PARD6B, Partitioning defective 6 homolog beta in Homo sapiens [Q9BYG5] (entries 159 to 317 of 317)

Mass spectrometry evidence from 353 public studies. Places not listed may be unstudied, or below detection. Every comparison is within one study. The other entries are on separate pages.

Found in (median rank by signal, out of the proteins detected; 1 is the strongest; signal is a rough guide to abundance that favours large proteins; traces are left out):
iPSC-derived midbrain progenitor cells — rank 3900 of 6700 (1 study)
iPSC-derived cardiomyocytes — rank 3800 of 6200 (3 studies, 1200 to 3800)
cerebral organoids — rank 3700 of 6100 (3 studies, 3200 to 5000)
iPSC-derived myoblasts — rank 3600 of 5700 (1 study)
BT-20 cells — rank 3700 of 6000 (2 studies, 2000 to 5400)
KM12L4a cells — rank 3600 of 5600 (1 study)
HEK293T cells (Homo sapiens with Severe acute respiratory syndrome coronavirus 2) — rank 3500 of 5200 (1 study)
COR-L24 cells — rank 4500 of 8500 (1 study)
HCT116 cells — rank 4100 of 7000 (12 studies, middle half 3600 to 4600)
fibroblasts (Homo sapiens with human cytomegalovirus) — rank 4000 of 6600 (1 study)
CaOV3 cells — rank 3500 of 5000 (1 study)
jejunal enterocytes — rank 3900 of 6200 (1 study)
U2OS cells — rank 4300 of 7300 (6 studies, 2500 to 6000)
GAMG cells — rank 4200 of 7000 (2 studies, 3900 to 4400)
HEK293 Flp-In cells — rank 4600 of 8400 (1 study)
astrocytes (Homo sapiens with Human immunodeficiency virus 1 with Severe acute respiratory syndrome coronavirus 2) — rank 3800 of 5600 (1 study)
D283 Med cells — rank 5000 of 9600 (1 study)
A549-ACE2 cells (Homo sapiens with Severe acute respiratory syndrome-related coronavirus) — rank 3900 of 5700 (1 study)
astrocytes (Homo sapiens with Severe acute respiratory syndrome coronavirus 2) — rank 3800 of 5600 (1 study)
A549-ACE2 cells (Homo sapiens with Severe acute respiratory syndrome coronavirus 2) — rank 4000 of 6000 (2 studies, 3700 to 4300)
HMy2.C1R cells — rank 4500 of 7700 (1 study)
neural progenitor cells — rank 4500 of 7500 (2 studies, 4300 to 4700)
OPM-2 cells — rank 4700 of 8100 (1 study)
breast tumor — rank 4400 of 6700 (1 study)
jejunal mucosa — rank 4300 of 6400 (1 study)
placenta barrier model — rank 4600 of 7200 (1 study)
cultured cancer cells — rank 4900 of 8300 (1 study)
GP2d cells — rank 4300 of 6200 (1 study)
RKO cells — rank 4400 of 6700 (2 studies, 4100 to 4700)
HMC3 cells — rank 4900 of 8100 (2 studies, 4700 to 5100)
PC-3 cells — rank 4800 of 7500 (5 studies, 2800 to 5900)
MD55A3 cells — rank 4900 of 7700 (1 study)
embryoid bodies — rank 4800 of 7200 (1 study)
cardiac organoids — rank 4600 of 6600 (1 study)
T-REx-293 cells — rank 5500 of 8900 (1 study)
A-498 cells — rank 5000 of 7400 (1 study)
VCaP cells — rank 4900 of 7100 (1 study)
A375 cells — rank 5400 of 8500 (2 studies, 5200 to 5600)
iPSC-derived astrocytes (Homo sapiens with JC polyomavirus) — rank 5200 of 7600 (1 study)
HFFF-TERT fibroblasts (Homo sapiens with Human betaherpesvirus 5) — rank 5400 of 7800 (1 study)
iPSC-derived neural cells — rank 5600 of 8300 (1 study)
TT cells — rank 5600 of 8100 (1 study)
LP-1 cells — rank 5600 of 8100 (1 study)
HaCaT cells — rank 5800 of 8400 (1 study)
foreskin fibroblasts — rank 6200 of 8800 (1 study)
1321N1 cells — rank 7200 of 11000 (1 study)
SK-MEL-28 cells — rank 7400 of 11000 (1 study)

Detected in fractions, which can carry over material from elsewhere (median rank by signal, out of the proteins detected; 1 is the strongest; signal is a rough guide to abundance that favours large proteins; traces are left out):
amniotic fluid, extracellular vesicles — rank 380 of 3400 (1 study)

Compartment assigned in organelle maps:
cytosol, including cytoskeleton — HCC827 cells, MCF7 cells, NCI-H322 cells, U251 cells
plasma membrane — HEK293 cells, A549 cells

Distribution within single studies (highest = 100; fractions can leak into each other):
biliary tract cancer cell lines 100, ovary cancer cell lines 99, endometrium cancer cell lines 80, kidney cancer cell lines 70, down to soft tissue cancer cell lines 12
LCC2 cells 100, MCF7 cells 84, SK-BR-3 cells 42, HCC1937 cells 37, down to HCC1187 cells 29
MCF7 cells 100, T47D cells 95, HCC1419 cells 77, CAL-51 cells 75, down to HCC38 cells 38
SUM185PE cells 100, HCC2157 cells 82, HCC1937 cells 67, MDA-MB-231 cells 62, down to BT-549 cells 45
embryoid bodies 100, embryonic stem cells 77, foreskin fibroblasts 29
Jurkat cells 100, TANOUE cells 92, RPMI-8402 cells 86, MOLT-4 cells 81, down to NALM-6 cells 29
SU.86.86 cells 100, COR-L24 cells 42, TT cells 18, KYSE-270 cells 4
HEK293T cells 100, Jurkat cells 48, CAL-33 cells 32, SK-N-AS cells 25
PLC/PRF/5 cells 100, HuH-6 cells 95, HLE cells 77, Huh7 cells 72, down to SNU-387 cells 5
MCF7 cells 100, NCI-H2030 cells 41, K562 cells 22, SK-MEL-2 cells 15, down to Jurkat cells 11
PANC-1 cells 100, Panc 10.05 cells 56, HPAC cells 47, AsPC-1 cells 35, down to MIA PaCa-2 cells 1
PLC/PRF/5 cells 100, Huh-6 cells 96, HLE cells 77, Huh7 cells 72, down to SNU-387 cells 5
KURAMOCHI cells 100, OVSAHO cells 97, JHOC-5 cells 89, NIH:OVCAR-3 cells 86, down to SK-OV-3 cells 15
K562 cells 100, MOLM-16 cells 45, NOMO-1 cells 30

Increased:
NS1 G184R vs NS1 G184 virus (F103/M106 background) — human A549 cells — 1.5-fold (n=6)
NS1 G184R vs NS1 G184 virus (dsRNA-binding mutant, F103/M106 background) — human A549 cells — 1.8-fold (n=6)
influenza A virus infection (18 h) vs mock — human A549 cells — 1.7-fold (n=3)
tubercidin vs DMSO, SARS-CoV-2 infected — human A549-ACE2 cells — 1.8-fold (n=4)
triple-negative breast tumor vs matched adjacent non-tumor tissue — surgically resected breast tissue from patients with triple-negative breast cancer — 2.6-fold (n=9)
SARS-CoV infection vs mock, both vehicle-treated — primary normal human bronchial epithelial cells (NHBE) grown in culture — 2.2-fold (n=6)
SARS-CoV-2 infection vs mock, both vehicle-treated — primary normal human bronchial epithelial cells (NHBE) grown in culture — 3.1-fold (n=6)
SARS-CoV-2 infection (24 h) vs mock — human Calu-3 cells — 1.8-fold (n=3)
colorectal cancer vs adenoma — colorectal carcinoma tissue vs colorectal adenoma tissue — 1.8-fold (n=30)
30 days of differentiation vs undifferentiated stem cells — human neocortex-derived neuroepithelial stem cell cultures — 4.4-fold (n=3)
60 days of differentiation vs undifferentiated stem cells — human neocortex-derived neuroepithelial stem cell cultures — 4.2-fold (n=3)
90 days of differentiation vs undifferentiated stem cells — human neocortex-derived neuroepithelial stem cell cultures — 3.7-fold (n=3)
120 days of differentiation vs undifferentiated stem cells — human neocortex-derived neuroepithelial stem cell cultures — 2.3-fold (n=2)
BRG1 knockout after 8 months vs early time point — human HCT116 colorectal cancer cells — 1.5-fold (n=2)
MLN4924 (2 µM, 24 h) vs DMSO — human HEK293T cells — 2-fold (n=3)
MG132 vs DMSO in cysteine-free medium — human HEK293T cells — 1.7-fold (n=4)
MLN4924 vs DMSO in cysteine-free medium — human HEK293T cells — 1.8-fold (n=4)
PNPLA3-I148M vs wild-type PNPLA3, both treated with oleic acid for 16 h — human Hep3B hepatoma cells with endogenous PNPLA3 (HiBiT-tagged) — 1.7-fold (n=8)
HNF4A DNA-binding domain deletion vs wild type, at day 16 — immature hepatocytes (day 16 of differentiation) derived from human embryonic stem cells — 1.8-fold (n=4)
induced hepatocytes vs iPSCs, both control — induced hepatocytes differentiated from human iPSCs in culture vs human induced pluripotent stem cells — 2.6-fold (n=5)
iPSC 201B7 vs parental dermal fibroblasts — human induced pluripotent stem cells 201B7 vs human dermal fibroblasts HDF1388 in culture — quantified only in iPSC (n=3)
day 11 of differentiation vs day 0 iPSCs — human Ff-I01 iPSCs differentiated into hepatocyte-like cells in 2D culture — 1.6-fold (n=3)
day 13 of differentiation vs day 0 iPSCs — human Ff-I01 iPSCs differentiated into hepatocyte-like cells in 2D culture — 2-fold (n=3)
day 17 of differentiation vs day 0 iPSCs — human Ff-I01 iPSCs differentiated into hepatocyte-like cells in 2D culture — 1.9-fold (n=2)
day 21 of differentiation vs day 0 iPSCs — human Ff-I01 iPSCs differentiated into hepatocyte-like cells in 2D culture — 1.5-fold (n=3)
erdafitinib-resistant vs parental — human JMSU1 bladder cancer cells — 1.5-fold (n=3)
palbociclib (7 days) vs DMSO, in serum-containing medium — human MDA-MB-231 breast cancer cells — 1.4-fold (n=2)
MDA-MB-231 triple-negative breast cancer cells vs non-tumorigenic MCF-10A cells — human MDA-MB-231 breast cancer cells vs human MCF-10A breast epithelial cells — 5.8-fold (n=9)
radioresistant vs parental (radiosensitive) — human MDA-MB-231 triple-negative breast cancer cells — 2.3-fold (n=3)
CD44 siRNA knockdown vs control — human MDA-MB-468 breast cancer cells — 2-fold (n=3)
RMC-7977 (168 h) vs DMSO — human PANC-1 pancreatic cancer cells — 1.6-fold (n=3)
5 uM brequinar (7 days) vs DMSO — human PaTu-8902 pancreatic cancer cells — 1.7-fold (n=3)
day 3 vs day 0 of neuronal induction, 2D culture — human ReNcell neural stem cells differentiated into neurons — 1.5-fold (n=2)
day 8 vs day 0 of neuronal induction, 2D culture — human ReNcell neural stem cells differentiated into neurons — 1.6-fold (n=2)
day 18 vs day 0 of neuronal induction, 2D culture — human ReNcell neural stem cells differentiated into neurons — 1.5-fold (n=2)
CTCF degradation by IAA (24 h) vs untreated — human SEM B-cell acute lymphoblastic leukemia cells carrying an auxin-inducible degron on CTCF — 1.4-fold (n=3)
CTCF degradation by IAA (48 h) vs untreated — human SEM B-cell acute lymphoblastic leukemia cells carrying an auxin-inducible degron on CTCF — 1.4-fold (n=3)
differentiation for 10 days vs undifferentiated, wild type — human SH-SY5Y neuroblastoma cells — 2.4-fold (n=3)
10-fold excess cysteine vs complete medium (24 h) — human SKBR3 cells — 1.8-fold (n=3)
hypoxia vs normoxia, both at pH 6.4 — human SW1222 colorectal cancer cells — 1.7-fold (n=3)
acidic pH 6.4 vs pH 7.4, both in hypoxia — human SW1222 colorectal cancer cells — 2.2-fold (n=3)

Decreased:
doxycycline-induced EWSR1-FLI1 knockdown vs untreated — human A673 Ewing sarcoma cells with doxycycline-inducible EWSR1-FLI1 shRNA — 2.5-fold (n=3)
DZNep vs vehicle, SARS-CoV-2 infected — primary normal human bronchial epithelial cells (NHBE) grown in culture — 1.6-fold (n=6)
day 70 vs day 0 of differentiation — human cerebral organoids derived from stem cells — 1.7-fold (n=4)
day 120 vs day 0 of differentiation — human cerebral organoids derived from stem cells — 1.7-fold (n=4)
cortical organoids (IDMA medium) vs undifferentiated iPSCs — 10-week cortical organoids differentiated from human induced pluripotent stem cells vs human induced pluripotent stem cells (UCLiOO017-A-1 line) — 22-fold (n=3)
doxycycline-induced EWSR1-FLI1 knockdown vs untreated — human EW-1 Ewing sarcoma cells with doxycycline-inducible EWSR1-FLI1 shRNA — 1.6-fold (n=3)
TM9SF2 knockdown vs non-targeting shRNA control — human H460 lung cancer cells — 1.7-fold (n=3)
indisulam (24 h) vs DMSO — human HCT116 cells — 1.6-fold (n=6)
Ngn2-induced neurons (18 days) vs hiPSCs — human hiPSC-derived Ngn2-induced neurons vs human hiPSCs — 4.3-fold (n=2)
day 2 vs day 0 of neuronal differentiation — H9 human embryonic stem cells differentiating into induced neurons by NGN2 induction — 1.4-fold (n=2)
day 4 vs day 0 of neuronal differentiation — H9 human embryonic stem cells differentiating into induced neurons by NGN2 induction — 2-fold (n=2)
day 6 vs day 0 of neuronal differentiation — H9 human embryonic stem cells differentiating into induced neurons by NGN2 induction — 2.7-fold (n=2)
day 8 vs day 0 of neuronal differentiation — H9 human embryonic stem cells differentiating into induced neurons by NGN2 induction — 3-fold (n=2); this study has 2 more such comparisons
9 days of differentiation vs undifferentiated iPSCs — human iPSC-derived NGN2-induced glial-free excitatory neurons (igNeurons) differentiated from iPSCs — 5.2-fold (n=3)
day 40 neurons vs undifferentiated iPSCs — human iPSC-derived NGN2-induced glial-free excitatory neurons (igNeurons) differentiated from iPSCs — 5.7-fold (n=3)
day 7 of neuronal induction vs undifferentiated iPSCs — human iPSC-derived cells carrying doxycycline-inducible NGN2, cultured feeder-free — 2.5-fold (n=3)
day 14 of neuronal induction vs undifferentiated iPSCs — human iPSC-derived cells carrying doxycycline-inducible NGN2, cultured feeder-free — 2.4-fold (n=3)
passage 0 vs day 17 of differentiation — human induced pluripotent stem cells differentiated into keratinocytes in culture — 3.9-fold (n=5)
day 3 of neuronal differentiation vs undifferentiated iPSCs — human KOLF2.1J iPSCs differentiated into neurons in culture — 3.6-fold (n=5)
day 7 of neuronal differentiation vs undifferentiated iPSCs — human KOLF2.1J iPSCs differentiated into neurons in culture — 5.5-fold (n=5)
day 10 of neuronal differentiation vs undifferentiated iPSCs — human KOLF2.1J iPSCs differentiated into neurons in culture — 2.8-fold (n=5)
day 14 of neuronal differentiation vs undifferentiated iPSCs — human KOLF2.1J iPSCs differentiated into neurons in culture — 2.3-fold (n=5); this study has 2 more such comparisons
day 3 vs day 0 of doxycycline-induced NGN3 differentiation — human NGN3-inducible iPSC-derived neurons (NGN3m line) differentiated in culture — 2.2-fold (n=3)
day 5 vs day 0 of doxycycline-induced NGN3 differentiation — human NGN3-inducible iPSC-derived neurons (NGN3m line) differentiated in culture — 2.4-fold (n=3)
day 34 vs day 22 of differentiation — kidney organoids differentiated from human induced pluripotent stem cells — 2.2-fold (n=3)
MALAT1 knockdown vs negative control — human LM3 hepatocellular carcinoma cells — 2-fold (n=3)
lung tumor vs normal tumor-adjacent tissue — lung tissue of non-small cell lung cancer patients — 2.5-fold (n=25)
squamous cell carcinoma vs adenocarcinoma — early-stage non-small cell lung cancer tumours — 1.6-fold (n=32)
large cell neuroendocrine carcinoma vs adenocarcinoma — early-stage non-small cell lung cancer tumours — 1.3-fold (n=10)
TGF-β1 (10 days) vs untreated — human MCF10A cells — 1.4-fold (n=2)
long-term estrogen-deprived (LTED) vs parental, both serum-starved and unstimulated — human MCF7 breast cancer cells — 1.8-fold (n=3)
tamoxifen-resistant (TAMR) vs parental, both serum-starved and unstimulated — human MCF7 breast cancer cells — 1.8-fold (n=3)
long-term estrogen-deprived (LTED) cells in their own estrogen-free medium vs parental cells in normal medium — human MCF7 breast cancer cells — 1.7-fold (n=3)
tamoxifen-resistant (TAMR) cells with 4-hydroxytamoxifen vs parental cells in normal medium — human MCF7 breast cancer cells — 1.7-fold (n=3)
long-term estrogen deprivation vs parental regular medium — human MCF7 breast cancer cells — 1.6-fold (n=3)
PC3 prostate cancer cells vs benign RWPE-1 cells, both in MEM — human PC3 prostate cancer cells vs human RWPE-1 benign prostate epithelial cells — 1.9-fold (n=3)
KSFM vs MEM culture medium in RWPE-1 cells — human RWPE-1 benign prostate epithelial cells — 1.6-fold (n=3)
temozolomide for 6 days vs untreated — human U251 glioblastoma cells under continuous temozolomide treatment — 1.7-fold (n=5)

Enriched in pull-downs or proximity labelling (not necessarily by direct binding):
Kir2.1 wild-type BioID vs transmembrane control BioID — BirA*-FLAG bait BioID streptavidin pull-downs from human Flp-In T-REx 293 cells — quantified only in Kir2.1 WT (n=3)
EPHB6-BirA*-FLAG pull-down vs YFP-BirA*-FLAG control — streptavidin pull-downs from human Flp-In T-REx HEK293 cells expressing BirA* fusion proteins, treated with tetracycline and biotin — 11-fold (n=3)
EPHA2-BirA*-FLAG BioID vs YFP-BirA*-FLAG control — streptavidin pull-downs from human HEK293 T-REx cells expressing BirA*-FLAG fusions, induced with tetracycline and treated with biotin — 11-fold (n=3)

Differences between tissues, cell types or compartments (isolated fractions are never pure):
late vs early endosomes, infected without amphotericin B — Homo sapiens A549 cells — 2.1-fold lower (n=3)
cancer-associated fibroblasts vs cancer cell lines — Homo sapiens — 16-fold lower (n=3)
foreskin fibroblasts vs HS980 embryonic stem cells — Homo sapiens — 2.7-fold lower (n=3)
KURAMOCHI vs CAOV3 cells — Homo sapiens — 3.8-fold higher (n=6)

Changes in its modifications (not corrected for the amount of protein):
S11 phosphorylation (Q9BYG5): cisplatin for 24 h vs untreated, V5-CT45 cells — human OVCAR5 ovarian cancer cells — 1.9-fold lower (n=4)
S11 phosphorylation (Q9BYG5): kinase-dead DYRK1A(K188R)-SFB vs wild-type DYRK1A-SFB overexpression — human RPE-1 retinal pigment epithelial cells — 1.3-fold lower (n=4)
S11 phosphorylation (Q9BYG5): 4 days vs 0 min of differentiation — human pluripotent stem cells differentiating into cerebral organoids — 2-fold lower (n=4)
S11 phosphorylation (Q9BYG5): 8 days vs 0 min of differentiation — human pluripotent stem cells differentiating into cerebral organoids — 1.9-fold lower (n=4)
S134 phosphorylation (Q9BYG5): 10% serum (10 min) vs untreated — human ML-1 cells — 14-fold higher (n=4)
S259 phosphorylation (Q9BYG5): vvDD-IL2 vaccinia virus infection vs mock — human PANC-1 pancreatic carcinoma cells — 1.6-fold higher (n=4)
T108 phosphorylation (Q9BYG5): vvDD-IL2 vaccinia virus infection vs mock — human PANC-1 pancreatic carcinoma cells — 2.2-fold higher (n=4)
T108 phosphorylation (Q9BYG5): 8 days vs 0 min of differentiation — human pluripotent stem cells differentiating into cerebral organoids — 1.4-fold lower (n=4)
T371 phosphorylation (Q9BYG5): vvDD-IL2 vaccinia virus infection vs mock — human PANC-1 pancreatic carcinoma cells — 2.5-fold higher (n=4)